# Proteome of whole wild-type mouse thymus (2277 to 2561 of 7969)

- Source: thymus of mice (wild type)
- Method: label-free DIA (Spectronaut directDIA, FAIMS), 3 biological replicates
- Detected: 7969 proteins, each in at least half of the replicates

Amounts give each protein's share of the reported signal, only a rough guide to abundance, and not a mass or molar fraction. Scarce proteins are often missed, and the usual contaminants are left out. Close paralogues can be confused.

Gene name,Abundance (ppm),Seen in
Thoc2l,40,3/3
Serpina3m,40,3/3
Pin4,40,3/3
IntS13,40,3/3
Ddx50,40,3/3
Uck1,40,3/3
Nudt3,40,3/3
Sec23ip,40,3/3
Iah1,40,3/3
Dr1,40,3/3
Ndufv2,40,3/3
Cd48,39,3/3
Tbcc,39,3/3
Pum2,39,3/3
Brd2,39,3/3
Lrch4,39,3/3
Atp13a1,39,3/3
Gtf2f1,39,3/3
Ddah2,39,3/3
Rftn1,39,3/3
Csnk2a2,39,3/3
Bri3bp,39,3/3
Ppp6r3,39,3/3
Cab39l,39,3/3
Eif1,39,3/3
Hsdl2,39,3/3
Dhrs7b,39,3/3
Fdxr,39,3/3
Gimap9,39,3/3
Nup58,39,3/3
Mtch1,39,3/3
Fbxo22,39,3/3
Scrib,39,3/3
Hexa,39,3/3
Gna11,39,3/3
Tfip11,39,3/3
Taok3,39,3/3
Ythdf2,39,3/3
Ldb1,39,3/3
Mpi,39,3/3
Ergic1,39,3/3
Klc1,39,3/3
Ptk2b,39,3/3
Lgals7,39,3/3
Acaca,39,3/3
Dhx29,39,3/3
Stat6,39,3/3
Jak1,39,3/3
Map1lc3a/Map1lc3b,39,3/3
Ano6,39,3/3
Add2,39,3/3
Mecp2,39,3/3
Txlna,39,3/3
Ncln,39,3/3
Nckap1,39,3/3
Gorasp2,39,3/3
Tmt1a,39,3/3
Rad50,39,3/3
Znf593,39,3/3
Rrs1,39,3/3
Chmp1a,39,3/3
Rcsd1,38,3/3
Thoc3,38,3/3
Ddi2,38,3/3
Dbt,38,3/3
Wdr33,38,3/3
Plcg1,38,3/3
Snap29,38,3/3
Nxt1,38,3/3
Hmga1,38,3/3
Snx9,38,3/3
Atrx,38,3/3
Ago1,38,3/3
Sec11c,38,3/3
Eps15,38,3/3
Rbm4b,38,3/3
Myl6b,38,3/3
Pdhx,38,3/3
Tchh,38,3/3
Timm8a1,38,3/3
Msi2,38,3/3
Map2k1,38,3/3
Tbcd,38,3/3
Apip,38,3/3
Mms19,38,3/3
Dpt,38,3/3
Huwe1,38,3/3
Golt1b,38,3/3
Eif4a2,38,3/3
Anxa3,38,3/3
Fkbp15,38,3/3
Tra2a,38,3/3
Cdkn2aip,38,3/3
Ftsj3,38,3/3
Aamp,38,3/3
Arhgap27,38,3/3
Acyp1,37,3/3
Ppp5c,37,3/3
Mob2,37,3/3
Vps36,37,3/3
Ylpm1,37,3/3
Ist1,37,3/3
RtcA,37,3/3
Oplah,37,3/3
Slc25a10,37,3/3
Sumo3,37,3/3
Nifk,37,3/3
Nudt14,37,3/3
Secisbp2l,37,3/3
Parp9,37,3/3
Agpat3,37,3/3
Dcun1d1,37,3/3
Lpcat3,37,3/3
Nup214,37,3/3
Zmiz1,37,3/3
Ints3,37,3/3
Pwp1,37,3/3
Mrpl58,37,3/3
Nrbp1,37,3/3
Mrpl18,37,3/3
Tmed4,37,3/3
Enpp4,37,3/3
Oxsr1,37,3/3
Fnta,37,3/3
Coasy,37,3/3
Nek7,37,3/3
Cd2ap,37,3/3
Ca1,37,3/3
Dnajc11,37,3/3
Ddx27,37,3/3
Mrps23,37,3/3
Colgalt1,37,3/3
Prmt3,37,3/3
Galnt2,37,3/3
Rae1,37,3/3
Atp1b1,37,3/3
Epb41l3,37,3/3
Memo1,37,3/3
Rbm42,37,3/3
Ppp2r5c,37,3/3
Hmgcs1,36,3/3
Nit2,36,3/3
Reps1,36,3/3
Lcmt1,36,3/3
Prkacb,36,3/3
Nagk,36,3/3
Ube2r2,36,3/3
Polr2d,36,3/3
Pfdn5,36,3/3
Ptgr2,36,3/3
Akt3,36,3/3
Pole3,36,3/3
Max,36,3/3
Cpsf4,36,3/3
Eml2,36,3/3
Exosc9,36,3/3
Ago2,36,3/3
Appl1,36,3/3
Usp10,36,3/3
Nptn,36,3/3
Ndrg1,36,3/3
Fto,36,3/3
Uba6,36,3/3
Plin1,36,2/3
Trappc5,36,3/3
Trp53i11,36,3/3
Plg,36,3/3
Bms1,35,3/3
Acsl4,35,3/3
Macrod1,35,3/3
Strip1,35,3/3
Rad23a,35,3/3
C1qa,35,3/3
Mrfap1,35,3/3
Wdr26,35,3/3
Dlg1,35,3/3
Rpia,35,3/3
Chp1,35,3/3
Gphn,35,3/3
Ebp,35,3/3
Npepl1,35,3/3
Ech1,35,3/3
Txndc9,35,3/3
Acsf2,35,3/3
Terf2,35,3/3
Lsm5,35,3/3
Nab2,35,3/3
Mrpl4,35,3/3
Gpkow,35,3/3
Hint2,35,3/3
Rnaseh2b,35,3/3
Mrpl45,35,3/3
Tapt1,35,3/3
Nudcd1,35,3/3
Flot2,35,3/3
Nid1,35,3/3
Wrnip1,35,3/3
Selenot,35,3/3
Rassf5,35,3/3
Ppm1h,35,3/3
Ppme1,35,3/3
Pnkp,35,3/3
Rexo2,35,3/3
Ddx41,35,3/3
Tent4b,35,3/3
Chmp2b,35,3/3
Bccip,35,3/3
Cnot10,35,3/3
Exosc4,34,3/3
Stap1,34,3/3
Casp7,34,3/3
Ptma,34,3/3
Cdca8,34,3/3
Gbp6,34,3/3
Acp5,34,3/3
Nup37,34,3/3
Ptgr1,34,3/3
Nudt16,34,3/3
Cdkn1b,34,3/3
Pdk3,34,3/3
Creg1,34,3/3
Arfip1,34,3/3
Ppp2r5a,34,3/3
Eci2,34,3/3
Mbd2,34,3/3
Rprd1a,34,3/3
Hsd17b8,34,3/3
Map2k4,34,3/3
Nipbl,34,3/3
Naa40,34,3/3
Ppwd1,34,3/3
Rcl1,34,3/3
Adrm1,34,3/3
Bcl2l13,34,3/3
Imp4,34,3/3
Macroh2a2,34,3/3
Wdfy4,34,3/3
Adi1,34,3/3
Pigk,34,3/3
Nol11,34,3/3
Nt5dc1,34,3/3
Brip1,34,3/3
Zmpste24,34,3/3
Fryl,34,3/3
Zpr1,34,3/3
Cdc34,34,3/3
Elp2,34,3/3
Ppil2,34,3/3
Col5a1,33,3/3
Klc4,33,3/3
Sptb,33,3/3
Acbd3,33,3/3
Gc,33,3/3
Rpp30,33,3/3
Ptrhd1,33,3/3
Psme3ip1,33,3/3
Dhx34,33,3/3
Ap3m1,33,3/3
Fam162a,33,3/3
Chd1l,33,3/3
Scamp2,33,3/3
Ifit1,33,3/3
Wnk1,33,3/3
Rnf20,33,3/3
Aif1,33,3/3
Ppp2r5e,33,3/3
Lpcat2,33,3/3
Dtx3l,33,3/3
Gyg1,33,3/3
Nrm,33,3/3
Mia3,33,3/3
Xrcc1,33,3/3
Nemf,33,3/3
Dap3,33,3/3
Nmi,33,3/3
Hp,33,3/3
Ints7,33,3/3
4933430I17Rik,33,2/3
Ncapd3,33,3/3
Kif11,33,3/3
Ufl1,33,3/3
Kifc5b,33,3/3
Gda,33,3/3
Utp3,33,3/3
Ptgs1,33,3/3